Os01g0143800, Os01g0143800 protein, Oryza sativa

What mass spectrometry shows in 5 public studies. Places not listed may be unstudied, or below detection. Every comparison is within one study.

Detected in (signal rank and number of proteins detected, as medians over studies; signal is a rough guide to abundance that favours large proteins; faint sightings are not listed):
- shoot; #1100 of 4300 (1 study)
- shoot (Oryza sativa with Rhizoctonia solani); #1100 of 4300 (1 study)
- leaf; #1500 of 6800 (4 studies, 840 to 4100)
- seed; #1600 of 6000 (1 study)

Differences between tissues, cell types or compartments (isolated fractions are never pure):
- Oryza sativa; seed vs leaf: 3.4-fold higher (n=3)